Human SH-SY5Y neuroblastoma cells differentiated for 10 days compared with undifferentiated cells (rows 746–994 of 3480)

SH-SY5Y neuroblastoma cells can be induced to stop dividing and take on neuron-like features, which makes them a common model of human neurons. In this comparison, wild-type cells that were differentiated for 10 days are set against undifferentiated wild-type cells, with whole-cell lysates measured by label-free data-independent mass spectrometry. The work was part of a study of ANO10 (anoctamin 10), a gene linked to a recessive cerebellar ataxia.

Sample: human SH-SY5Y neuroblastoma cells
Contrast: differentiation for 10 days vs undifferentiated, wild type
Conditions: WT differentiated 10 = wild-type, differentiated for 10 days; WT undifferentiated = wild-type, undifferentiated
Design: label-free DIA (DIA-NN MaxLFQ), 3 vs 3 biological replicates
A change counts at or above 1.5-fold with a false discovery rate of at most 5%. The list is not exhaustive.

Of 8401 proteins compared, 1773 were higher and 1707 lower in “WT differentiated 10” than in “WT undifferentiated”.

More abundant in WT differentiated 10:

| gene | protein | factor |
| --- | --- | --- |
| CBX6 | Chromobox protein homolog 6 | 2.9x |
| SDSL | Serine dehydratase-like | 2.9x |
| YIPF1 | Protein YIPF1 | 2.9x |
| MARVELD1 | MARVEL domain-containing protein 1 | 2.9x |
| DHRS4 | Dehydrogenase/reductase SDR family member 4 | 2.8x |
| LYRM1 | LYR motif-containing protein 1 | 2.8x |
| MROH1 | Maestro heat-like repeat-containing protein family member 1 | 2.8x |
| PPA2 | Inorganic pyrophosphatase 2, mitochondrial | 2.8x |
| ABHD6 | Monoacylglycerol lipase ABHD6 | 2.8x |
| SIAE | Sialate O-acetylesterase | 2.8x |
| NPC2 | NPC intracellular cholesterol transporter 2 | 2.8x |
| SEC14L2 | SEC14-like protein 2 | 2.8x |
| FECH | Ferrochelatase, mitochondrial | 2.8x |
| SLC25A36 | Solute carrier family 25 member 36 | 2.8x |
| HEXA | Beta-hexosaminidase subunit alpha | 2.8x |
| SLC30A9 | Proton-coupled zinc antiporter SLC30A9, mitochondrial | 2.8x |
| TMEM102 | Transmembrane protein 102 | 2.8x |
| ADA | Adenosine deaminase | 2.8x |
| PSPH | Phosphoserine phosphatase | 2.8x |
| CMC4 | Cx9C motif-containing protein 4 | 2.8x |
| SETD9 | SET domain-containing protein 9 | 2.8x |
| IL6ST | Interleukin-6 receptor subunit beta | 2.8x |
| IDS | Iduronate 2-sulfatase | 2.8x |
| STARD3NL | STARD3 N-terminal-like protein | 2.8x |
| GSTK1 | Glutathione S-transferase kappa 1 | 2.8x |
| GRN | Progranulin | 2.8x |
| ANK2 | Ankyrin-2 | 2.8x |
| SHC3 | SHC-transforming protein 3 | 2.8x |
| TTC19 | Tetratricopeptide repeat protein 19, mitochondrial | 2.8x |
| ITFG1 | T-cell immunomodulatory protein | 2.8x |
| CXADR | Coxsackievirus and adenovirus receptor | 2.8x |
| CADPS | Calcium-dependent secretion activator 1 | 2.8x |
| P3H2 | Prolyl 3-hydroxylase 2 | 2.8x |
| COQ10B | Coenzyme Q-binding protein COQ10 homolog B, mitochondrial | 2.8x |
| EPHX1 | Epoxide hydrolase 1 | 2.8x |
| TMT1A | Thiol S-methyltransferase TMT1A | 2.8x |
| SDHAF1 | Succinate dehydrogenase assembly factor 1, mitochondrial | 2.8x |
| SGPL1 | Sphingosine-1-phosphate lyase 1 | 2.8x |
| ARVCF | Splicing regulator ARVCF | 2.7x |
| SUOX | Sulfite oxidase, mitochondrial | 2.7x |
| LGALS3BP | Galectin-3-binding protein | 2.7x |
| PSEN1 | Presenilin-1 | 2.7x |
| FHOD3 | FH1/FH2 domain-containing protein 3 | 2.7x |
| FAM171A1 | Protein FAM171A1 | 2.7x |
| CASTOR1 | Cytosolic arginine sensor for mTORC1 subunit 1 | 2.7x |
| SLC25A51 | Mitochondrial nicotinamide adenine dinucleotide transporter SLC25A51 | 2.7x |
| SMIM13 | Small integral membrane protein 13 | 2.7x |
| RAB39B | Ras-related protein Rab-39B | 2.7x |
| CDC42EP4 | Cdc42 effector protein 4 | 2.7x |
| C15orf61 | Uncharacterized protein C15orf61 | 2.7x |
| GYG1 | Glycogenin-1 | 2.7x |
| STOM | Stomatin | 2.7x |
| LAMP2 | Lysosome-associated membrane glycoprotein 2 | 2.7x |
| TM7SF3 | Transmembrane 7 superfamily member 3 | 2.7x |
| ITPRIP | Inositol 1,4,5-trisphosphate receptor-interacting protein | 2.7x |
| CLCN7 | H(+)/Cl(-) exchange transporter 7 | 2.7x |
| HSD17B12 | Very-long-chain 3-oxoacyl-CoA reductase | 2.7x |
| LIPT2 | Octanoyl-[acyl-carrier-protein]:protein N-octanoyltransferase LIPT2, mitochondrial | 2.7x |
| PARS2 | Probable proline--tRNA ligase, mitochondrial | 2.7x |
| DNASE1L2 | Deoxyribonuclease-1-like 2 | 2.7x |
| NCEH1 | Neutral cholesterol ester hydrolase 1 | 2.7x |
| CAV2 | Caveolin-2 | 2.7x |
| TMEM192 | Transmembrane protein 192 | 2.7x |
| SLC26A11 | Sodium-independent sulfate anion transporter | 2.7x |
| MLYCD | Malonyl-CoA decarboxylase, mitochondrial | 2.7x |
| STX8 | Syntaxin-8 | 2.7x |
| C1QTNF5 | Complement C1q tumor necrosis factor-related protein 5 | 2.7x |
| KIAA0513 | Uncharacterized protein KIAA0513 | 2.7x |
| SYNJ2BP | Synaptojanin-2-binding protein | 2.7x |
| HLA-E | HLA class I histocompatibility antigen, alpha chain E | 2.7x |
| ACSF2 | Medium-chain acyl-CoA ligase ACSF2, mitochondrial | 2.7x |
| MELTF | Melanotransferrin | 2.7x |
| NCBP2AS2 | Protein NCBP2AS2 | 2.7x |
| GDAP1 | Ganglioside-induced differentiation-associated protein 1 | 2.7x |
| CSRP3 | Cysteine and glycine-rich protein 3 | 2.7x |
| TES | Testin | 2.7x |
| FDXR | NADPH:adrenodoxin oxidoreductase, mitochondrial | 2.7x |
| NIPSNAP3B | Protein NipSnap homolog 3B | 2.6x |
| MAN2B1 | Lysosomal alpha-mannosidase | 2.6x |
| TAX1BP1 | Tax1-binding protein 1 | 2.6x |
| MIA2 | Melanoma inhibitory activity protein 2 | 2.6x |
| BCAT2 | Branched-chain-amino-acid aminotransferase, mitochondrial | 2.6x |
| RIGI | Antiviral innate immune response receptor RIG-I | 2.6x |
| ABCC1 | Multidrug resistance-associated protein 1 | 2.6x |
| FAM234A | Protein FAM234A | 2.6x |
| DBT | Lipoamide acyltransferase component of branched-chain alpha-keto acid dehydrogenase complex, mitochondrial | 2.6x |
| NIPSNAP1 | Protein NipSnap homolog 1 | 2.6x |
| DNAJC25 | DnaJ homolog subfamily C member 25 | 2.6x |
| CADM1 | Cell adhesion molecule 1 | 2.6x |
| RNF170 | E3 ubiquitin-protein ligase RNF170 | 2.6x |
| IFNGR1 | Interferon gamma receptor 1 | 2.6x |
| FAM98C | Protein FAM98C | 2.6x |
| SYNPO | Synaptopodin | 2.6x |
| CYB5B | Cytochrome b5 type B | 2.6x |
| MTRF1 | Peptide chain release factor 1, mitochondrial | 2.6x |
| GLUD1 | Glutamate dehydrogenase 1, mitochondrial | 2.6x |
| NCSTN | Nicastrin | 2.6x |
| ABCA1 | Phospholipid-transporting ATPase ABCA1 | 2.6x |
| DTX3L | E3 ubiquitin-protein ligase DTX3L | 2.6x |
| WBP1L | WW domain binding protein 1-like | 2.6x |
| LIAS | Lipoyl synthase, mitochondrial | 2.6x |
| CD276 | CD276 antigen | 2.6x |
| SLC25A22 | Mitochondrial glutamate carrier 1 | 2.6x |
| CASP4 | Caspase-4 | 2.6x |
| SLC45A1 | Proton-associated sugar transporter A | 2.6x |
| AHCYL1 | S-adenosylhomocysteine hydrolase-like protein 1 | 2.6x |
| ADAM22 | Disintegrin and metalloproteinase domain-containing protein 22 | 2.6x |
| IFRD1 | Interferon-related developmental regulator 1 | 2.6x |
| CTSD | Cathepsin D | 2.6x |
| IDUA | Alpha-L-iduronidase | 2.6x |
| CPS1 | Carbamoyl-phosphate synthase [ammonia], mitochondrial | 2.6x |
| LYPLAL1 | Lysophospholipase-like protein 1 | 2.6x |
| ERG28 | Ergosterol biosynthetic protein 28 homolog | 2.6x |
| PLXDC2 | Plexin domain-containing protein 2 | 2.6x |
| CLCN6 | H(+)/Cl(-) exchange transporter 6 | 2.6x |
| GUF1 | Translation factor GUF1, mitochondrial | 2.6x |
| CYP2U1 | Cytochrome P450 2U1 | 2.6x |
| PCBD1 | Pterin-4-alpha-carbinolamine dehydratase | 2.6x |
| CHID1 | Chitinase domain-containing protein 1 | 2.6x |
| SERINC3 | Serine incorporator 3 | 2.6x |
| STS | Steryl-sulfatase | 2.5x |
| DGLUCY | D-glutamate cyclase, mitochondrial | 2.5x |
| TOM1L2 | TOM1-like protein 2 | 2.5x |
| PODXL2 | Podocalyxin-like protein 2 | 2.5x |

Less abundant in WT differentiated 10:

| symbol | protein | factor |
| --- | --- | --- |
| BCAR3 | Breast cancer anti-estrogen resistance protein 3 | 3.1x |
| RFC2 | Replication factor C subunit 2 | 3.1x |
| FRMD4A | FERM domain-containing protein 4A | 3.1x |
| PCGF1 | Polycomb group RING finger protein 1 | 3.1x |
| RFC4 | Replication factor C subunit 4 | 3.1x |
| SLC27A6 | Long-chain fatty acid transport protein 6 | 3x |
| ZNF580 | Zinc finger protein 580 | 3x |
| ISOC1 | Isochorismatase domain-containing protein 1 | 3x |
| ADGRG6 | Adhesion G-protein coupled receptor G6 | 3x |
| SLIT3 | Slit homolog 3 protein | 3x |
| RIN1 | Ras and Rab interactor 1 | 3x |
| GALNT10 | Polypeptide N-acetylgalactosaminyltransferase 10 | 3x |
| C1orf198 | Uncharacterized protein C1orf198 | 3x |
| HAUS8 | HAUS augmin-like complex subunit 8 | 3x |
| ARSJ | Arylsulfatase J | 3x |
| ODF2 | Outer dense fiber protein 2 | 3x |
| FBN1 | Fibrillin-1 | 3x |
| LPIN2 | Phosphatidate phosphatase LPIN2 | 3x |
| PLEKHA6 | Pleckstrin homology domain-containing family A member 6 | 3x |
| BCL2 | Apoptosis regulator Bcl-2 | 3x |
| KIFC3 | Kinesin-like protein KIFC3 | 3x |
| FN1 | Fibronectin | 3x |
| PMF1 | Polyamine-modulated factor 1 | 3x |
| PLEKHG3 | Pleckstrin homology domain-containing family G member 3 | 3x |
| ARHGAP29 | Rho GTPase-activating protein 29 | 3x |
| MAD2L2 | Mitotic spindle assembly checkpoint protein MAD2B | 2.9x |
| RFC3 | Replication factor C subunit 3 | 2.9x |
| PARP2 | Poly [ADP-ribose] polymerase 2 | 2.9x |
| SLC29A1 | Equilibrative nucleoside transporter 1 | 2.9x |
| WRAP73 | WD repeat-containing protein WRAP73 | 2.9x |
| BAZ1B | Tyrosine-protein kinase BAZ1B | 2.9x |
| POLD2 | DNA polymerase delta subunit 2 | 2.9x |
| RFC5 | Replication factor C subunit 5 | 2.9x |
| SUZ12 | Polycomb protein SUZ12 | 2.9x |
| LOXL2 | Lysyl oxidase homolog 2 | 2.9x |
| THAP11 | THAP domain-containing protein 11 | 2.9x |
| LMO7 | LIM domain only protein 7 | 2.9x |
| ID1 | DNA-binding protein inhibitor ID-1 | 2.9x |
| IVNS1ABP | Influenza virus NS1A-binding protein | 2.9x |
| HAUS7 | HAUS augmin-like complex subunit 7 | 2.9x |
| ZNF706 | Zinc finger protein 706 | 2.9x |
| RBBP7 | Histone-binding protein RBBP7 | 2.9x |
| TGFB2 | Transforming growth factor beta-2 proprotein | 2.9x |
| BCOR | BCL-6 corepressor | 2.8x |
| LIN9 | Protein lin-9 homolog | 2.8x |
| SIX1 | Homeobox protein SIX1 | 2.8x |
| PTPN14 | Tyrosine-protein phosphatase non-receptor type 14 | 2.8x |
| ALKBH2 | DNA oxidative demethylase ALKBH2 | 2.8x |
| GEN1 | Flap endonuclease GEN homolog 1 | 2.8x |
| MSH2 | DNA mismatch repair protein Msh2 | 2.8x |
| TCF12 | Transcription factor 12 | 2.8x |
| OBI1 | ORC ubiquitin ligase 1 | 2.8x |
| HIRIP3 | HIRA-interacting protein 3 | 2.8x |
| TGFB1 | Transforming growth factor beta-1 proprotein | 2.8x |
| SLC5A3 | Sodium/myo-inositol cotransporter | 2.8x |
| NDUFB8 | NADH dehydrogenase [ubiquinone] 1 beta subcomplex subunit 8, mitochondrial | 2.8x |
| SCML2 | Sex comb on midleg-like protein 2 | 2.8x |
| TOX | Thymocyte selection-associated high mobility group box protein TOX | 2.8x |
| KIAA1549L | UPF0606 protein KIAA1549L | 2.8x |
| NME4 | Nucleoside diphosphate kinase, mitochondrial | 2.8x |
| TOE1 | Target of EGR1 protein 1 | 2.8x |
| NOA1 | Nitric oxide-associated protein 1 | 2.8x |
| RFX2 | DNA-binding protein RFX2 | 2.8x |
| OBSL1 | Obscurin-like protein 1 | 2.8x |
| LMO4 | LIM domain transcription factor LMO4 | 2.8x |
| PALM3 | Paralemmin-3 | 2.7x |
| MTF2 | Metal-response element-binding transcription factor 2 | 2.7x |
| SAMD1 | Sterile alpha motif domain-containing protein 1 | 2.7x |
| FAAP100 | Fanconi anemia core complex-associated protein 100 | 2.7x |
| WWC1 | Protein KIBRA | 2.7x |
| RMND5B | E3 ubiquitin-protein transferase RMND5B | 2.7x |
| USP28 | Ubiquitin carboxyl-terminal hydrolase 28 | 2.7x |
| HAUS6 | HAUS augmin-like complex subunit 6 | 2.7x |
| S100PBP | S100P-binding protein | 2.7x |
| CD274 | Programmed cell death 1 ligand 1 | 2.7x |
| SACS | Sacsin | 2.7x |
| STMN2 | Stathmin-2 | 2.7x |
| ISL1 | Insulin gene enhancer protein ISL-1 | 2.7x |
| RAB19 | Ras-related protein Rab-19 | 2.7x |
| SMARCA1 | SWI/SNF-related matrix-associated actin-dependent regulator of chromatin subfamily A member 1 | 2.7x |
| BAZ1A | Bromodomain adjacent to zinc finger domain protein 1A | 2.7x |
| ECE1 | Endothelin-converting enzyme 1 | 2.7x |
| SYNM | Synemin | 2.7x |
| HK2 | Hexokinase-2 | 2.7x |
| TNRC6C | Trinucleotide repeat-containing gene 6C protein | 2.7x |
| RNASEH2B | Ribonuclease H2 subunit B | 2.7x |
| DNAJC9 | DnaJ homolog subfamily C member 9 | 2.7x |
| RANGRF | Ran guanine nucleotide release factor | 2.7x |
| HAUS4 | HAUS augmin-like complex subunit 4 | 2.7x |
| ROR1 | Inactive tyrosine-protein kinase transmembrane receptor ROR1 | 2.7x |
| GAS6 | Growth arrest-specific protein 6 | 2.7x |
| CEP120 | Centrosomal protein of 120 kDa | 2.7x |
| GEM | GTP-binding protein GEM | 2.7x |
| MT-ND5 | NADH-ubiquinone oxidoreductase chain 5 | 2.7x |
| FIGNL1 | Fidgetin-like protein 1 | 2.7x |
| DIS3L | DIS3-like exonuclease 1 | 2.7x |
| ENTPD4 | Ectonucleoside triphosphate diphosphohydrolase 4 | 2.7x |
| SIRT1 | NAD-dependent protein deacetylase sirtuin-1 | 2.6x |
| ORC1 | Origin recognition complex subunit 1 | 2.6x |
| PASK | PAS domain-containing serine/threonine-protein kinase | 2.6x |
| RFC1 | Replication factor C subunit 1 | 2.6x |
| AUTS2 | Autism susceptibility gene 2 protein | 2.6x |
| APBA1 | Amyloid-beta A4 precursor protein-binding family A member 1 | 2.6x |
| HAUS2 | HAUS augmin-like complex subunit 2 | 2.6x |
| CEP135 | Centrosomal protein of 135 kDa | 2.6x |
| GAB2 | GRB2-associated-binding protein 2 | 2.6x |
| HMGB3 | High mobility group protein B3 | 2.6x |
| POLR3G | DNA-directed RNA polymerase III subunit RPC7 | 2.6x |
| ZFHX3 | Zinc finger homeobox protein 3 | 2.6x |
| DDX39A | ATP-dependent RNA helicase DDX39A | 2.6x |
| SGCD | Delta-sarcoglycan | 2.6x |
| GLG1 | Golgi apparatus protein 1 | 2.6x |
| SHPRH | E3 ubiquitin-protein ligase SHPRH | 2.6x |
| PDS5B | Sister chromatid cohesion protein PDS5 homolog B | 2.6x |
| ESRRA | Steroid hormone receptor ERR1 | 2.6x |
| ZMYND11 | Zinc finger MYND domain-containing protein 11 | 2.6x |
| PPME1 | Protein phosphatase methylesterase 1 | 2.6x |
| LMOD1 | Leiomodin-1 | 2.6x |
| RIOX2 | Ribosomal oxygenase 2 | 2.6x |
| CDK17 | Cyclin-dependent kinase 17 | 2.6x |
| TXNIP | Thioredoxin-interacting protein | 2.6x |
| MLPH | Melanophilin | 2.6x |
| HAUS3 | HAUS augmin-like complex subunit 3 | 2.6x |
| GRK3 | G protein-coupled receptor kinase 3 | 2.6x |
| CRMP1 | Dihydropyrimidinase-related protein 1 | 2.6x |